Lysosomes immunopurified from vehicle-treated VPS35 D620N mouse embryonic fibroblasts compared with a mock pull-down [1-321 of 642]

Embryonic fibroblasts homozygous for the Parkinson's disease mutation D620N in VPS35, a retromer subunit, were treated with DMSO and homogenized, and lysosomes were captured with anti-HA beads through the HA-tagged lysosomal membrane protein TMEM192. A pull-down from cells without the tag serves as the control for proteins that bind the beads nonspecifically.

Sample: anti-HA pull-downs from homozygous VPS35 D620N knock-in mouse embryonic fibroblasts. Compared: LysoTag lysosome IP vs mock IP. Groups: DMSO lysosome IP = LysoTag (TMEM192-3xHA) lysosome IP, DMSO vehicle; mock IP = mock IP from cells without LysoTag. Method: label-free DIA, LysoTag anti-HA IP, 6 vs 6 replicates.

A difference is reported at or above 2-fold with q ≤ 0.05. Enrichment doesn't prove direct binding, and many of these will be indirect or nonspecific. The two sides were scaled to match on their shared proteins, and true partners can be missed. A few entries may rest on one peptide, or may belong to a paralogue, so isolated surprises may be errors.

Of 7271 proteins tested, 642 were enriched.

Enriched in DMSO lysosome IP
Creg1: 31-fold, 6/6 agree, q=1e-07; Lamtor4: 28-fold, 6/6 agree, q=1e-07; Lamtor5: 28-fold, 6/6 agree, q=2e-08; Epdr1: 28-fold, 6/6 agree, q=5e-08; Lamtor3: 26-fold, 6/6 agree, q=5e-08; Tmem192: 24-fold, 6/6 agree, q=6e-08; Slc39a8: 23-fold, 6/6 agree, q=3e-07; Naaa: 23-fold, 6/6 agree, q=6e-07; Stard3nl: 23-fold, 6/6 agree, q=9e-09; Slc35f6: 23-fold, 6/6 agree, q=1e-08.
Slc38a9: 22-fold, 6/6 agree, q=3e-08; Arsk: 22-fold, 6/6 agree, q=5e-08; Scarb2: 22-fold, 6/6 agree, q=6e-08; Ctsz: 21-fold, 6/6 agree, q=2e-08; Ctsa: 21-fold, 6/6 agree, q=1e-07; Acp2: 21-fold, 6/6 agree, q=6e-08; Prcp: 21-fold, 6/6 agree, q=7e-08; Gusb: 21-fold, 6/6 agree, q=1e-07; Hexb: 21-fold, 6/6 agree, q=1e-07; Glb1: 21-fold, 6/6 agree, q=7e-08.
Slc15a4: 21-fold, 6/6 agree, q=2e-08; Dpp7: 21-fold, 6/6 agree, q=1e-07; Npc1: 21-fold, 6/6 agree, q=2e-08; Lamtor2: 20-fold, 6/6 agree, q=2e-08; Scpep1: 20-fold, 6/6 agree, q=2e-07; Slc49a4: 20-fold, 6/6 agree, q=2e-08; Glmp: 20-fold, 6/6 agree, q=3e-08; Ctsb: 20-fold, 6/6 agree, q=4e-08; Gba1: 20-fold, 6/6 agree, q=2e-08; Gaa: 20-fold, 6/6 agree, q=9e-08.
Siae: 20-fold, 6/6 agree, q=4e-08; Ftl1: 20-fold, 6/6 agree, q=2e-08; Man2b2: 20-fold, 6/6 agree, q=1e-07; Ggh: 20-fold, 6/6 agree, q=8e-08; Gns: 19-fold, 6/6 agree, q=8e-08; Cln5: 19-fold, 6/6 agree, q=6e-08; Npc2: 19-fold, 6/6 agree, q=2e-07; Mfsd1: 19-fold, 6/6 agree, q=6e-08; Fuca1: 19-fold, 6/6 agree, q=1e-07; Aldh3a1: 19-fold, 2/2 agree, q=0.0003.
Pld3: 19-fold, 6/6 agree, q=1e-07; Pip4p2: 19-fold, 6/6 agree, q=2e-08; Lamtor1: 19-fold, 6/6 agree, q=2e-08; Hexa: 19-fold, 6/6 agree, q=5e-08; Naga: 18-fold, 6/6 agree, q=7e-08; Lamp1: 18-fold, 6/6 agree, q=4e-08; Gla: 18-fold, 6/6 agree, q=2e-07; Hgfac: 18-fold, 6/6 agree, q=2e-08; Ctsd: 18-fold, 6/6 agree, q=4e-08; Smpd1: 18-fold, 6/6 agree, q=2e-08.
Fuca2: 18-fold, 6/6 agree, q=2e-07; Plbd2: 18-fold, 6/6 agree, q=9e-08; Slc36a1: 18-fold, 6/6 agree, q=2e-08; Rnaset2a/Rnaset2b: 17-fold, 6/6 agree, q=1e-07; Tm7sf3: 17-fold, 6/6 agree, q=4e-08; Celsr3: 17-fold, 6/6 agree, q=1e-07; Lipa: 17-fold, 6/6 agree, q=5e-08; Gm2a: 17-fold, 6/6 agree, q=1e-07; Arsb: 17-fold, 6/6 agree, q=1e-07; Spns1: 17-fold, 6/6 agree, q=9e-08.
Fth1: 17-fold, 6/6 agree, q=6e-08; Lamp2: 17-fold, 6/6 agree, q=2e-08; Lgmn: 17-fold, 6/6 agree, q=5e-08; Stk11ip: 17-fold, 6/6 agree, q=2e-08; Man2b1: 17-fold, 6/6 agree, q=1e-07; Mfge8: 17-fold, 6/6 agree, q=3e-08; Atp6v1g1: 16-fold, 6/6 agree, q=2e-08; Clcn7: 16-fold, 6/6 agree, q=2e-08; Cpq: 16-fold, 6/6 agree, q=4e-05; P2rx4: 16-fold, 6/6 agree, q=2e-08.
Arl8b: 16-fold, 6/6 agree, q=5e-08; Ppt2: 16-fold, 6/6 agree, q=3e-08; Enpp5: 16-fold, 6/6 agree, q=1e-07; Atp6v1e1: 16-fold, 6/6 agree, q=3e-08; Atp6v1a: 16-fold, 6/6 agree, q=4e-08; Atp6v1b2: 16-fold, 6/6 agree, q=4e-08; Nhlrc3: 16-fold, 6/6 agree, q=6e-08; Pla2g15: 15-fold, 6/6 agree, q=2e-08; Pip4p1: 15-fold, 6/6 agree, q=2e-07; Tmem106b: 15-fold, 6/6 agree, q=1e-08.
Borcs6: 15-fold, 6/6 agree, q=7e-08; Slc26a11: 15-fold, 6/6 agree, q=9e-08; Ctbs: 15-fold, 6/6 agree, q=2e-07; Abcb6: 15-fold, 6/6 agree, q=3e-08; Wdr91: 15-fold, 6/6 agree, q=2e-08; Cd68: 15-fold, 6/6 agree, q=5e-07; Slc39a1: 14-fold, 6/6 agree, q=1e-08; Atp6v1c1: 14-fold, 6/6 agree, q=3e-08; Tmem175: 14-fold, 6/6 agree, q=1e-07; Ctsl: 14-fold, 6/6 agree, q=1e-07.
Atp6v1h: 14-fold, 6/6 agree, q=5e-08; Dnase2: 14-fold, 6/6 agree, q=2e-07; Ctso: 14-fold, 6/6 agree, q=9e-05; Osbpl1a: 13-fold, 6/6 agree, q=5e-08; Tpcn2: 13-fold, 6/6 agree, q=2e-08; Arsa: 13-fold, 6/6 agree, q=8e-07; Sdcbp: 13-fold, 6/6 agree, q=4e-08; Tspan3: 13-fold, 6/6 agree, q=1e-07; Serpine2: 13-fold, 6/6 agree, q=8e-08; Gpnmb: 13-fold, 6/6 agree, q=5e-07.
Slc37a3: 13-fold, 6/6 agree, q=9e-07; Tm4sf1: 13-fold, 6/6 agree, q=5e-07; Galc: 13-fold, 6/6 agree, q=6e-08; Gdap2: 13-fold, 6/6 agree, q=2e-08; Atp6v1d: 13-fold, 6/6 agree, q=5e-08; Arl8a: 13-fold, 6/6 agree, q=3e-08; Slc17a5: 13-fold, 6/6 agree, q=1e-07; Ifi30: 13-fold, 6/6 agree, q=1e-07; Ostm1: 12-fold, 6/6 agree, q=8e-09; Bri3: 12-fold, 6/6 agree, q=2e-06.
Rnf13: 12-fold, 6/6 agree, q=7e-08; Stard3: 12-fold, 6/6 agree, q=8e-08; Asah1: 12-fold, 6/6 agree, q=1e-07; Slc38a7: 12-fold, 6/6 agree, q=3e-07; Asah2: 12-fold, 6/6 agree, q=1e-07; Idua: 12-fold, 6/6 agree, q=8e-05; Ppt1: 12-fold, 6/6 agree, q=3e-07; Aga: 12-fold, 6/6 agree, q=2e-07; Pank4: 12-fold, 6/6 agree, q=0.0001; Ttyh2: 12-fold, 6/6 agree, q=7e-07.
Ttyh3: 12-fold, 6/6 agree, q=2e-08; Rmc1: 11-fold, 6/6 agree, q=6e-08; Cd63: 11-fold, 6/6 agree, q=8e-08; Rragc: 11-fold, 6/6 agree, q=2e-06; Mon1a: 11-fold, 6/6 agree, q=8e-06; Tmem184c: 11-fold, 6/6 agree, q=9e-06; Stx8: 11-fold, 6/6 agree, q=1e-08; Ids: 11-fold, 6/6 agree, q=6e-05; Edil3: 11-fold, 6/6 agree, q=4e-08; Wdr81: 11-fold, 6/6 agree, q=4e-08.
Tspan6: 11-fold, 6/6 agree, q=6e-08; Borcs5: 10-fold, 6/6 agree, q=3e-07; Neu1: 10-fold, 6/6 agree, q=0.0001; Dram2: 10-fold, 6/6 agree, q=9e-08; Hgsnat: 10-fold, 6/6 agree, q=2e-08; Slc36a4: 10-fold, 6/6 agree, q=1e-05; Gjc1: 9.8-fold, 6/6 agree, q=1e-08; Gabarapl2: 9.8-fold, 6/6 agree, q=8e-08; Cln3: 9.8-fold, 6/6 agree, q=4e-07; Ndfip1: 9.7-fold, 6/6 agree, q=2e-08.
Mcoln1: 9.7-fold, 6/6 agree, q=7e-08; Mfsd8: 9.4-fold, 6/6 agree, q=8e-06; Slc12a9: 9.3-fold, 6/6 agree, q=2e-08; Vti1b: 9.1-fold, 6/6 agree, q=1e-08; Ctsk: 9.1-fold, 6/6 agree, q=6e-06; Tmem176a: 9.1-fold, 6/6 agree, q=5e-08; Plekhb2: 9.1-fold, 6/6 agree, q=2e-08; Slc31a2: 9.1-fold, 6/6 agree, q=1e-05; Pygm: 9-fold, 4/4 agree, q=0.02; Atraid: 8.8-fold, 6/6 agree, q=5e-06.
Atp6v0c: 8.8-fold, 6/6 agree, q=7e-07; Psen2: 8.7-fold, 6/6 agree, q=3e-05; Sppl2b: 8.6-fold, 6/6 agree, q=2e-08; Stom: 8.4-fold, 6/6 agree, q=1e-07; Mt2: 8.3-fold, 6/6 agree, q=0.0002; Atp6v1f: 8.2-fold, 6/6 agree, q=2e-05; Scarb1: 8.2-fold, 6/6 agree, q=8e-08; Tpp1: 8.2-fold, 6/6 agree, q=4e-07; Map1lc3b: 8.1-fold, 6/6 agree, q=9e-08; Lmbrd1: 8.1-fold, 6/6 agree, q=1e-07.
Rraga: 8-fold, 6/6 agree, q=1e-06; Slc29a3: 8-fold, 6/6 agree, q=2e-07; Fyco1: 7.9-fold, 6/6 agree, q=5e-08; Psme3ip1: 7.9-fold, 2/2 agree, q=0.002; Ccz1: 7.8-fold, 6/6 agree, q=1e-07; Sidt2: 7.8-fold, 6/6 agree, q=3e-08; Tmem176b: 7.8-fold, 6/6 agree, q=3e-08; Vps39: 7.7-fold, 6/6 agree, q=4e-08; Sdcbp2: 7.7-fold, 6/6 agree, q=4e-08; Rnf149: 7.7-fold, 6/6 agree, q=5e-08.
Tmem106a: 7.7-fold, 6/6 agree, q=4e-07; Mon1b: 7.7-fold, 6/6 agree, q=7e-05; Tmem59: 7.6-fold, 6/6 agree, q=5e-08; Pi4k2a: 7.6-fold, 6/6 agree, q=2e-08; Gjb2: 7.6-fold, 6/6 agree, q=4e-07; Wdr24: 7.5-fold, 6/6 agree, q=1e-07; Pmepa1: 7.4-fold, 6/6 agree, q=1e-07; Galns: 7.4-fold, 6/6 agree, q=4e-07; Sppl2a: 7.2-fold, 6/6 agree, q=8e-08; Vps41: 7.2-fold, 6/6 agree, q=4e-08.
Slc2a6: 7.2-fold, 6/6 agree, q=4e-05; Flot1: 7-fold, 6/6 agree, q=7e-08; Ccn1: 7-fold, 6/6 agree, q=4e-08; Atp6v0d1: 6.9-fold, 6/6 agree, q=9e-09; F2r: 6.8-fold, 6/6 agree, q=1e-05; Tax1bp1: 6.8-fold, 6/6 agree, q=5e-08; Tspan7: 6.8-fold, 6/6 agree, q=5e-06; Gabarap: 6.7-fold, 6/6 agree, q=2e-08; Rptor: 6.7-fold, 6/6 agree, q=0.006; Adamts1: 6.6-fold, 6/6 agree, q=7e-08.
Pttg1ip: 6.6-fold, 6/6 agree, q=4e-07; Spg21: 6.6-fold, 6/6 agree, q=3e-08; Bace1: 6.6-fold, 6/6 agree, q=6e-08; Plekhm2: 6.5-fold, 6/6 agree, q=5e-06; Zdhhc12: 6.5-fold, 6/6 agree, q=5e-06; Lgals3bp: 6.5-fold, 6/6 agree, q=1e-06; Rab7a: 6.5-fold, 6/6 agree, q=1e-07; Parg: 6.4-fold, 2/2 agree, q=0.002; Spry2: 6.4-fold, 6/6 agree, q=6e-07; Susd6: 6.4-fold, 6/6 agree, q=6e-07.
Itm2c: 6.4-fold, 6/6 agree, q=2e-08; Calcoco1: 6.3-fold, 6/6 agree, q=2e-07; Abhd17b: 6.3-fold, 6/6 agree, q=5e-07; Flot2: 6.3-fold, 6/6 agree, q=5e-08; Tmem184b: 6.2-fold, 6/6 agree, q=1e-06; Vamp8: 6.2-fold, 6/6 agree, q=1e-07; Snx16: 6.2-fold, 6/6 agree, q=2e-07; Vps18: 6.1-fold, 6/6 agree, q=4e-08; Vps11: 6.1-fold, 6/6 agree, q=3e-08; Nbr1: 6-fold, 6/6 agree, q=9e-07.
Atp6v0a1: 6-fold, 6/6 agree, q=3e-08; Rnf24: 6-fold, 6/6 agree, q=3e-06; Slc31a1: 6-fold, 6/6 agree, q=4e-07; Ndfip2: 5.9-fold, 6/6 agree, q=1e-06; Glb1l: 5.8-fold, 6/6 agree, q=0.0003; Abcd4: 5.8-fold, 6/6 agree, q=9e-08; Igfbp7: 5.7-fold, 6/6 agree, q=3e-07; Lrp10: 5.7-fold, 6/6 agree, q=1e-07; Cd82: 5.6-fold, 6/6 agree, q=6e-08; Vps33a: 5.5-fold, 6/6 agree, q=2e-08.
FRRS1: 5.5-fold, 6/6 agree, q=4e-07; Psenen: 5.5-fold, 6/6 agree, q=4e-07; Nisch: 5.5-fold, 6/6 agree, q=5e-08; Stx7: 5.4-fold, 6/6 agree, q=9e-08; Vps16: 5.4-fold, 6/6 agree, q=2e-08; Map1lc3a: 5.4-fold, 6/6 agree, q=9e-07; Mios: 5.4-fold, 6/6 agree, q=2e-07; Lrig1: 5.4-fold, 6/6 agree, q=4e-06; Ubl3: 5.4-fold, 6/6 agree, q=8e-08; Tollip: 5.4-fold, 6/6 agree, q=1e-07.
Agtrap: 5.3-fold, 6/6 agree, q=0.01; Rin3: 5.3-fold, 6/6 agree, q=0.0001; Myh14: 5.2-fold, 6/6 agree, q=7e-06; Laptm4a: 5.2-fold, 6/6 agree, q=2e-08; Serinc1: 5.2-fold, 6/6 agree, q=2e-08; Fst: 5.2-fold, 6/6 agree, q=0.002; Adamts4: 5.2-fold, 6/6 agree, q=1e-05; Wwp2: 5.1-fold, 6/6 agree, q=3e-07; Gja1: 5.1-fold, 6/6 agree, q=7e-07; Vamp7: 5.1-fold, 6/6 agree, q=6e-08.
Atrn: 5-fold, 6/6 agree, q=3e-07; Ghr: 5-fold, 6/6 agree, q=4e-06; Becn1: 5-fold, 6/6 agree, q=1e-06; Homer3: 5-fold, 6/6 agree, q=1e-05; Lrp12: 5-fold, 6/6 agree, q=7e-06; Klhl9: 5-fold, 6/6 agree, q=7e-08; Ptprd: 5-fold, 6/6 agree, q=4e-05; Ccn2: 4.9-fold, 6/6 agree, q=3e-07; Homer1: 4.9-fold, 6/6 agree, q=5e-05; Abcc10: 4.9-fold, 6/6 agree, q=0.0002.
Abca3: 4.9-fold, 6/6 agree, q=2e-06; Trim7: 4.9-fold, 6/6 agree, q=2e-05; Tmem63a: 4.9-fold, 6/6 agree, q=4e-08; Grn: 4.8-fold, 6/6 agree, q=1e-07; Dnajc5: 4.8-fold, 6/6 agree, q=1e-07; Rab9a: 4.8-fold, 6/6 agree, q=8e-08; Tpbg: 4.7-fold, 6/6 agree, q=9e-08; Def8: 4.7-fold, 6/6 agree, q=0.0001; Plscr3: 4.7-fold, 6/6 agree, q=3e-07; Ccn4: 4.7-fold, 6/6 agree, q=0.0001.
Plpp3: 4.6-fold, 6/6 agree, q=1e-07; Pdgfra: 4.6-fold, 6/6 agree, q=0.0003; Enpp4: 4.6-fold, 6/6 agree, q=3e-07; Wwp1: 4.6-fold, 6/6 agree, q=4e-05; Rubcn: 4.6-fold, 6/6 agree, q=0.0002; Serpine1: 4.6-fold, 6/6 agree, q=1e-06; Sgms2: 4.6-fold, 6/6 agree, q=7e-07; Pik3c3: 4.6-fold, 6/6 agree, q=3e-07; Osbpl10: 4.5-fold, 6/6 agree, q=2e-06; Lyst: 4.5-fold, 6/6 agree, q=2e-05.
Pld1: 4.5-fold, 6/6 agree, q=4e-07; Ugcg: 4.5-fold, 6/6 agree, q=9e-07; Akt1s1: 4.5-fold, 6/6 agree, q=0.0001; Slc38a2: 4.5-fold, 6/6 agree, q=3e-07; Slc46a1: 4.5-fold, 6/6 agree, q=0.0004; Flcn: 4.5-fold, 6/6 agree, q=0.0004; Clcn6: 4.4-fold, 6/6 agree, q=4e-07; Tubb1: 4.4-fold, 6/6 agree, q=3e-07; Vamp4: 4.4-fold, 6/6 agree, q=2e-07; Prl7c1: 4.4-fold, 6/6 agree, q=7e-07.
Ap5m1: 4.4-fold, 6/6 agree, q=1e-05; Sod1: 4.4-fold, 6/6 agree, q=7e-06; Dlk1: 4.4-fold, 6/6 agree, q=5e-05; Ap5z1: 4.4-fold, 6/6 agree, q=0.002; Tmprss13: 4.4-fold, 6/6 agree, q=0.0004; Zdhhc14: 4.4-fold, 6/6 agree, q=7e-06.

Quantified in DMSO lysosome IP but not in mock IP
Slc66a1: 6/6 replicates; Slc18b1: 6/6 replicates; Gpr137b: 6/6 replicates; Gpm6b: 6/6 replicates; Kptn: 6/6 replicates; Nsg1: 6/6 replicates; Ctsf: 6/6 replicates; Nprl3: 6/6 replicates; Mfsd12: 6/6 replicates; Tmem144: 6/6 replicates; Marchf8: 6/6 replicates; Ctsc: 6/6 replicates; Lif: 6/6 replicates; Kxd1: 6/6 replicates; Mitd1: 5/6 replicates; Hpse: 6/6 replicates; Borcs7: 6/6 replicates; Spp2: 6/6 replicates; Tnip1: 6/6 replicates; Plekhm3: 6/6 replicates; Arsg: 6/6 replicates; Slc37a2: 6/6 replicates; Col8a2: 6/6 replicates; Dennd11: 6/6 replicates; Mfsd14a: 5/6 replicates; Plek: 5/6 replicates; Cdip1: 5/6 replicates; Gpr137: 6/6 replicates.
Grem1: 6/6 replicates; C9orf72: 6/6 replicates; Adamts2: 5/6 replicates; Ackr3: 6/6 replicates; Snx10: 5/6 replicates; Mmp13: 6/6 replicates; Fkbpl: 6/6 replicates.

The tag protein TMEM192 itself, four Ragulator subunits (LAMTOR2 to 5), cathepsins and glycosidases are strongly enriched, as are lysosomal membrane proteins such as SCARB2 (LIMP-2), SLC15A4 and GLMP. Components of the KICSTOR and GATOR1 complexes, which relay amino-acid signals to mTORC1 at the lysosome surface, also co-purify. The six replicates per group are technical repeats from a single immortalized cell line, not independent animals.